LOC100380685 (Ectonucleotide pyrophosphatase/phosphodiesterase family member 2 isoform X1), Salmo salar

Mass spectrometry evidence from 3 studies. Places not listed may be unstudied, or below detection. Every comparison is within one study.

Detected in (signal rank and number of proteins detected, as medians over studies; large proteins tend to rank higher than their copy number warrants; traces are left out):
- blood serum [rank 85 of 440 (1 study)]
- blood plasma [rank 210 of 370 (1 study)]
- medulla oblongata [rank 1900 of 9100 (1 study)]
- optic tectum [rank 3300 of 9400 (1 study)]
- cerebellum [rank 5000 of 9300 (1 study)]
- pituitary gland [rank 5100 of 9400 (1 study)]
- telencephalon [rank 6400 of 9700 (1 study)]